## yplP (Putative sigma L-dependent transcriptional regulator YplP), Bacillus subtilis

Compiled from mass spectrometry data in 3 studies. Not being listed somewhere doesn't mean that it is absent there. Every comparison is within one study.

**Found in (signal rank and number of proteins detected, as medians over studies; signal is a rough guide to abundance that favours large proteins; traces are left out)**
• cultured cells  no. 1100 of 1700 (1 study)

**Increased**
• ymcA deletion vs wild type, before heat shock [Bacillus subtilis cultures grown in LB medium at 37 °C]: quantified only in ymcA 0 min (n=3)

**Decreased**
• 3% ethanol (60 min) vs untreated, in rsbRA/rsbS stop-codon strain [Bacillus subtilis PY79 cells with stop codons in rsbRA and rsbS and deletion of other stressosome components]: quantified only in Stop untreated (n=3)